## Retina proteome of Oat heterozygous control mice (1 to 263 of 5795)

Whole retinas were collected from mice carrying one disrupted copy of Oat, the gene for ornithine aminotransferase, as controls for Oat-deficient mice. In humans, losing this enzyme causes gyrate atrophy of the choroid and retina.

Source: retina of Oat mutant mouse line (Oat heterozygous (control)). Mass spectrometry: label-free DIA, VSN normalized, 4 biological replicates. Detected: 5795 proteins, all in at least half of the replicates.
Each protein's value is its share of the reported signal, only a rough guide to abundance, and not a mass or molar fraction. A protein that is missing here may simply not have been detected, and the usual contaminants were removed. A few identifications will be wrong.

- Ckb, Creatine kinase B-type [2.5%]
- Pkm, Pyruvate kinase PKM [1.8%]
- Ldha, L-lactate dehydrogenase A chain [1.3%]
- Eno1, Alpha-enolase [1.3%]
- Sag, S-arrestin [1.2%]
- Dync1h1, Cytoplasmic dynein 1 heavy chain 1 [0.93%]
- Atp5f1b, ATP synthase F(1) complex catalytic subunit beta, mitochondrial [0.9%]
- Actb, Actin, cytoplasmic 1 [0.88%]
- Atp5f1a, ATP synthase F(1) complex subunit alpha, mitochondrial [0.87%]
- Hspa8, Heat shock cognate 71 kDa protein [0.84%]
- H4c1, Histone H4 [0.73%]
- Ppia, Peptidyl-prolyl cis-trans isomerase A [0.72%]
- Hsp90aa1, Heat shock protein HSP 90-alpha [0.7%]
- Cltc, Clathrin heavy chain 1 [0.66%]
- Pgk1, Phosphoglycerate kinase 1 [0.65%]
- Hnrnpa2b1, Heterogeneous nuclear ribonucleoproteins A2/B1 [0.59%]
- Hnrnpk, Heterogeneous nuclear ribonucleoprotein K [0.57%]
- Map1b, Microtubule-associated protein 1B [0.49%]
- Mdh1, Malate dehydrogenase, cytoplasmic [0.48%]
- Vim, Vimentin [0.47%]
- Dpysl3, Dihydropyrimidinase-related protein 3 [0.45%]
- Ncl, Nucleolin [0.43%]
- Hsp90ab1, Heat shock protein HSP 90-beta [0.42%]
- Pebp1, Phosphatidylethanolamine-binding protein 1 [0.42%]
- Pdia3, Protein disulfide-isomerase A3 [0.42%]
- Prdx2, Peroxiredoxin-2 [0.42%]
- Vcp, Transitional endoplasmic reticulum ATPase [0.41%]
- Crym, Ketimine reductase mu-crystallin [0.41%]
- Tubb5, Tubulin beta-5 chain [0.41%]
- Mdh2, Malate dehydrogenase, mitochondrial [0.39%]
- Dpysl2, Dihydropyrimidinase-related protein 2 [0.37%]
- Stxbp1, Syntaxin-binding protein 1 [0.36%]
- Epb41l2, Band 4.1-like protein 2 [0.35%]
- Eef1a1, Elongation factor 1-alpha 1 [0.34%]
- Glo1, Lactoylglutathione lyase [0.33%]
- Uba1, Ubiquitin-like modifier-activating enzyme 1 [0.33%]
- Sptan1, Spectrin alpha chain, non-erythrocytic 1 [0.33%]
- H1-3, Histone H1.3 [0.32%]
- Ncam1, Neural cell adhesion molecule 1 [0.31%]
- Hsp90b1, Endoplasmin [0.31%]
- Tpi1, Triosephosphate isomerase [0.31%]
- Ywhae, 14-3-3 protein epsilon [0.31%]
- Hspa5, Endoplasmic reticulum chaperone BiP [0.3%]
- Atp1a3, Sodium/potassium-transporting ATPase subunit alpha-3 [0.3%]
- Eef2, Elongation factor 2 [0.3%]
- Rlbp1, Retinaldehyde-binding protein 1 [0.29%]
- Lmnb1, Lamin-B1 [0.29%]
- Rps3, Small ribosomal subunit protein uS3 [0.29%]
- Vdac1, Non-selective voltage-gated ion channel VDAC1 [0.29%]
- Got1, Aspartate aminotransferase, cytoplasmic [0.28%]
- Cct8, T-complex protein 1 subunit theta [0.28%]
- Hnrnpm, Heterogeneous nuclear ribonucleoprotein M [0.27%]
- Pgam1, Phosphoglycerate mutase 1 [0.27%]
- Tkt, Transketolase [0.26%]
- Prdx1, Peroxiredoxin-1 [0.26%]
- Khsrp, Far upstream element-binding protein 2 [0.26%]
- Dpysl4, Dihydropyrimidinase-related protein 4 [0.26%]
- Aco2, Aconitate hydratase, mitochondrial [0.26%]
- Hba, Hemoglobin subunit alpha [0.26%]
- Calr, Calreticulin [0.26%]
- Trap1, Heat shock protein 75 kDa, mitochondrial [0.25%]
- Gpi, Glucose-6-phosphate isomerase [0.24%]
- Ywhaz, 14-3-3 protein zeta/delta [0.24%]
- H1-4, Histone H1.4 [0.24%]
- Atp6v1a, V-type proton ATPase catalytic subunit A [0.24%]
- Tuba1a, Tubulin alpha-1A chain [0.23%]
- Nsf, Vesicle-fusing ATPase [0.23%]
- Hnrnpa1, Heterogeneous nuclear ribonucleoprotein A1 [0.23%]
- Hnrnpd, Heterogeneous nuclear ribonucleoprotein D0 [0.23%]
- Rcvrn, Recoverin [0.22%]
- Hmgb2, High mobility group protein B2 [0.22%]
- Hnrnpa3, Heterogeneous nuclear ribonucleoprotein A3 [0.22%]
- Hnrnpu, Heterogeneous nuclear ribonucleoprotein U [0.22%]
- Sptbn1, Spectrin beta chain, non-erythrocytic 1 [0.22%]
- Prdx6, Peroxiredoxin-6 [0.21%]
- Got2, Aspartate aminotransferase, mitochondrial [0.21%]
- Ganab, Neutral alpha-glucosidase AB [0.21%]
- Sfpq, Splicing factor, proline- and glutamine-rich [0.2%]
- Atp1a1, Sodium/potassium-transporting ATPase subunit alpha-1 [0.2%]
- Aldoa, Fructose-bisphosphate aldolase A [0.2%]
- Gdi1, Rab GDP dissociation inhibitor alpha [0.2%]
- Rps27a, Ubiquitin-ribosomal protein eS31 fusion protein [0.2%]
- Trim28, Transcription intermediary factor 1-beta [0.19%]
- Npepps, Puromycin-sensitive aminopeptidase [0.19%]
- Rab15, Ras-related protein Rab-15 [0.18%]
- Rpsa, Small ribosomal subunit protein uS2 [0.18%]
- Slc25a3, Solute carrier family 25 member 3 [0.18%]
- Basp1, Brain acid soluble protein 1 [0.18%]
- H2bc7, Histone H2B type 1-F/J/L [0.18%]
- Epb41, Protein 4.1 [0.18%]
- Cand1, Cullin-associated NEDD8-dissociated protein 1 [0.18%]
- Actbl2, Beta-actin-like protein 2 [0.17%]
- Rps9, Small ribosomal subunit protein uS4 [0.17%]
- Rpl13, Large ribosomal subunit protein eL13 [0.17%]
- Crmp1, Dihydropyrimidinase-related protein 1 [0.17%]
- Cct3, T-complex protein 1 subunit gamma [0.17%]
- Dhx9, ATP-dependent RNA helicase A [0.17%]
- H1-5, Histone H1.5 [0.16%]
- Rack1, Small ribosomal subunit protein RACK1 [0.16%]
- Ddx5, Probable ATP-dependent RNA helicase DDX5 [0.16%]
- Srsf1, Serine/arginine-rich splicing factor 1 [0.16%]
- Hmgb1, High mobility group protein B1 [0.16%]
- Gnat1, Guanine nucleotide-binding protein G(t) subunit alpha-1 [0.16%]
- Arf3, ADP-ribosylation factor 3 [0.16%]
- Slc25a4, ADP/ATP translocase 1 [0.16%]
- Ndrg1, Protein NDRG1 [0.16%]
- Sub1, Activated RNA polymerase II transcriptional coactivator p15 [0.16%]
- Tmpo, Lamina-associated polypeptide 2, isoforms alpha/zeta [0.16%]
- Cct2, T-complex protein 1 subunit beta [0.16%]
- Fasn, Fatty acid synthase [0.15%]
- Anp32a, Acidic leucine-rich nuclear phosphoprotein 32 family member A [0.15%]
- Ddah2, Putative hydrolase DDAH2 [0.15%]
- Rpl6, Large ribosomal subunit protein eL6 [0.15%]
- Gna13, Guanine nucleotide-binding protein subunit alpha-13 [0.15%]
- Gnao1, Guanine nucleotide-binding protein G(o) subunit alpha [0.15%]
- Rbp3, Retinol-binding protein 3 [0.15%]
- Hp1bp3, Heterochromatin protein 1-binding protein 3 [0.15%]
- Snap25, Synaptosomal-associated protein 25 [0.15%]
- Matr3, Matrin-3 [0.14%]
- Ahcy, Adenosylhomocysteinase [0.14%]
- Rps18, Small ribosomal subunit protein uS13 [0.14%]
- Rps16, Small ribosomal subunit protein uS9 [0.14%]
- Atp6v1b2, V-type proton ATPase subunit B, brain isoform [0.14%]
- Ddx17, Probable ATP-dependent RNA helicase DDX17 [0.14%]
- Myh10, Myosin-10 [0.14%]
- Ewsr1, RNA-binding protein EWS [0.14%]
- Cct4, T-complex protein 1 subunit delta [0.14%]
- Pabpc1, Polyadenylate-binding protein 1 [0.14%]
- Gdi2, Rab GDP dissociation inhibitor beta [0.14%]
- P4hb, Protein disulfide-isomerase [0.14%]
- Atp1b2, Sodium/potassium-transporting ATPase subunit beta-2 [0.14%]
- Ldhb, L-lactate dehydrogenase B chain [0.13%]
- Rpl4, Large ribosomal subunit protein uL4 [0.13%]
- Alb, Albumin [0.13%]
- Fubp1, Far upstream element-binding protein 1 [0.13%]
- Eef1g, Elongation factor 1-gamma [0.13%]
- Ppib, Peptidyl-prolyl cis-trans isomerase B [0.13%]
- Hbb-bs, Beta-globin [0.13%]
- Nono, Non-POU domain-containing octamer-binding protein [0.13%]
- Tcp1, T-complex protein 1 subunit alpha [0.13%]
- Pgm1, Phosphoglucomutase-1 [0.13%]
- Ube2n, Ubiquitin-conjugating enzyme E2 N [0.13%]
- Hspd1, 60 kDa heat shock protein, mitochondrial [0.13%]
- Acly, ATP-citrate synthase [0.13%]
- Hspa4l, Heat shock 70 kDa protein 4L [0.13%]
- Ywhag, 14-3-3 protein gamma [0.12%]
- Hk1, Hexokinase-1 [0.12%]
- Rtn4, Reticulon-4 [0.12%]
- Tubb2b, Tubulin beta-2B chain [0.12%]
- Canx, Calnexin [0.12%]
- Aldoc, Fructose-bisphosphate aldolase C [0.12%]
- Ilf3, Interleukin enhancer-binding factor 3 [0.12%]
- Rpn1, Dolichyl-diphosphooligosaccharide--protein glycosyltransferase subunit 1 [0.12%]
- Vdac3, Non-selective voltage-gated ion channel VDAC3 [0.12%]
- Dhx15, ATP-dependent RNA helicase DHX15 [0.12%]
- Taldo1, Transaldolase [0.12%]
- Crocc, Rootletin [0.12%]
- Hmgb3, High mobility group protein B3 [0.12%]
- Map2, Microtubule-associated protein 2 [0.12%]
- Hspa4, Heat shock 70 kDa protein 4 [0.12%]
- Calb2, Calretinin [0.12%]
- Ddb1, DNA damage-binding protein 1 [0.12%]
- Hnrnpul2, Heterogeneous nuclear ribonucleoprotein U-like protein 2 [0.11%]
- Hnrnpab, Heterogeneous nuclear ribonucleoprotein A/B [0.11%]
- Set, Protein SET [0.11%]
- Ppp2r1a, Serine/threonine-protein phosphatase 2A 65 kDa regulatory subunit A alpha isoform [0.11%]
- Dars1, Aspartate--tRNA ligase, cytoplasmic [0.11%]
- Sf3b3, Splicing factor 3B subunit 3 [0.11%]
- Fabp7, Fatty acid-binding protein, brain [0.11%]
- Vdac2, Non-selective voltage-gated ion channel VDAC2 [0.1%]
- Slc25a5, ADP/ATP translocase 2 [0.1%]
- Rps25, Small ribosomal subunit protein eS25 [0.1%]
- Ppa1, Inorganic pyrophosphatase [0.1%]
- Rtcb, RNA-splicing ligase RtcB homolog [0.1%]
- Uqcrc2, Cytochrome b-c1 complex subunit 2, mitochondrial [0.1%]
- Rab7a, Ras-related protein Rab-7a [0.1%]
- Rpl7, Large ribosomal subunit protein uL30 [0.1%]
- Anp32e, Acidic leucine-rich nuclear phosphoprotein 32 family member E [0.1%]
- Mapt, Microtubule-associated protein tau [0.1%]
- Cct7, T-complex protein 1 subunit eta [0.1%]
- Ptms, Parathymosin [0.1%]
- Impdh1, Inosine-5'-monophosphate dehydrogenase 1 [0.1%]
- Elavl1, ELAV-like protein 1 [0.099%]
- Ddx1, ATP-dependent RNA helicase DDX1 [0.099%]
- Psma7, Proteasome subunit alpha type-7 [0.098%]
- Hint1, Adenosine 5'-monophosphoramidase HINT1 [0.098%]
- Tubb2a, Tubulin beta-2A chain [0.098%]
- Acat1, Acetyl-CoA acetyltransferase, mitochondrial [0.097%]
- Rps19, Small ribosomal subunit protein eS19 [0.096%]
- Ndufs1, NADH-ubiquinone oxidoreductase 75 kDa subunit, mitochondrial [0.096%]
- Cct6a, T-complex protein 1 subunit zeta [0.096%]
- Eif4a1, Eukaryotic initiation factor 4A-I [0.096%]
- Idh1, Isocitrate dehydrogenase [NADP] cytoplasmic [0.095%]
- Pdc, Phosducin [0.095%]
- Syt1, Synaptotagmin-1 [0.095%]
- Ruvbl2, RuvB-like 2 [0.095%]
- Sod1, Superoxide dismutase [Cu-Zn] [0.094%]
- Tubb4b, Tubulin beta-4B chain [0.094%]
- Rps13, Small ribosomal subunit protein uS15 [0.094%]
- Ckap4, Cytoskeleton-associated protein 4 [0.094%]
- Fscn1, Fascin [0.094%]
- Dctn2, Dynactin subunit 2 [0.094%]
- Cse1l, Exportin-2 [0.093%]
- Rpl18, Large ribosomal subunit protein eL18 [0.092%]
- Pgd, 6-phosphogluconate dehydrogenase, decarboxylating [0.092%]
- Rpl27, Large ribosomal subunit protein eL27 [0.092%]
- Myef2, Myelin expression factor 2 [0.092%]
- Acin1, Apoptotic chromatin condensation inducer in the nucleus [0.091%]
- Atp5po, ATP synthase peripheral stalk subunit OSCP, mitochondrial [0.091%]
- Dpysl5, Dihydropyrimidinase-related protein 5 [0.091%]
- Gstm5, Glutathione S-transferase Mu 5 [0.091%]
- Mtco2, Cytochrome c oxidase subunit 2 [0.091%]
- Park7, Parkinson disease protein 7 homolog [0.09%]
- Usp5, Ubiquitin carboxyl-terminal hydrolase 5 [0.09%]
- Calm1, Calmodulin-1 [0.09%]
- Rps6, Small ribosomal subunit protein eS6 [0.089%]
- Arhgdia, Rho GDP-dissociation inhibitor 1 [0.089%]
- Stip1, Stress-induced-phosphoprotein 1 [0.089%]
- Rpl7a, Large ribosomal subunit protein eL8 [0.088%]
- Pdia4, Protein disulfide-isomerase A4 [0.088%]
- Pfn2, Profilin-2 [0.088%]
- Immt, MICOS complex subunit Mic60 [0.087%]
- Ca2, Carbonic anhydrase 2 [0.087%]
- Psmb5, Proteasome subunit beta type-5 [0.087%]
- Hbb-b1, Hemoglobin subunit beta-1 [0.086%]
- Cct5, T-complex protein 1 subunit epsilon [0.086%]
- Atp5f1c, ATP synthase F(1) complex subunit gamma, mitochondrial [0.086%]
- Snrnp200, U5 small nuclear ribonucleoprotein 200 kDa helicase [0.086%]
- Map4, Microtubule-associated protein 4 [0.085%]
- Rbm14, RNA-binding protein 14 [0.085%]
- Rps8, Small ribosomal subunit protein eS8 [0.085%]
- Cox4i1, Cytochrome c oxidase subunit 4 isoform 1, mitochondrial [0.084%]
- Rps14, Small ribosomal subunit protein uS11 [0.084%]
- Slc2a1, Solute carrier family 2, facilitated glucose transporter member 1 [0.084%]
- Pa2g4, Proliferation-associated protein 2G4 [0.083%]
- Ddx39b, Spliceosome RNA helicase Ddx39b [0.083%]
- Psmd2, 26S proteasome non-ATPase regulatory subunit 2 [0.083%]
- Cfl1, Cofilin-1 [0.083%]
- Ywhaq, 14-3-3 protein theta [0.082%]
- Copa, Coatomer subunit alpha [0.082%]
- Rs1, Retinoschisin [0.082%]
- Pfn1, Profilin-1 [0.082%]
- Hspe1, 10 kDa heat shock protein, mitochondrial [0.081%]
- Nap1l1, Nucleosome assembly protein 1-like 1 [0.081%]
- Uqcrc1, Cytochrome b-c1 complex subunit 1, mitochondrial [0.08%]
- Glul, Glutamine synthetase [0.08%]
- Ilf2, Interleukin enhancer-binding factor 2 [0.08%]
- Ndufa4, Cytochrome c oxidase subunit NDUFA4 [0.08%]
- Prdx5, Peroxiredoxin-5, mitochondrial [0.08%]
- Macf1, Microtubule-actin cross-linking factor 1, isoforms 1/2/3/4 [0.079%]
- Ckmt1, Creatine kinase U-type, mitochondrial [0.079%]
- Prpf8, Pre-mRNA-processing-splicing factor 8 [0.078%]
- Otub1, Ubiquitin thioesterase OTUB1 [0.078%]
- Dctn1, Dynactin subunit 1 [0.077%]
- Psmc2, 26S proteasome regulatory subunit 7 [0.076%]
- Rab3a, Ras-related protein Rab-3A [0.076%]
- Atp2a2, Sarcoplasmic/endoplasmic reticulum calcium ATPase 2 [0.076%]
- Gstp1, Glutathione S-transferase P 1 [0.076%]
- Srrm2, Serine/arginine repetitive matrix protein 2 [0.075%]
- Rps4x, Small ribosomal subunit protein eS4 [0.075%]
- Ybx1, Y-box-binding protein 1 [0.075%]
- Dnm1, Dynamin-1 [0.075%]
- Psmb1, Proteasome subunit beta type-1 [0.074%]

Creatine kinase B and glycolytic enzymes lead the list. Developmental and neuronal proteins are prominent, including Map1b, Dpysl2, Dpysl3, Ncam1 and nucleolin. Photoreceptor proteins other than S-arrestin rank lower than might be expected in a mature retina, which suggests young tissue.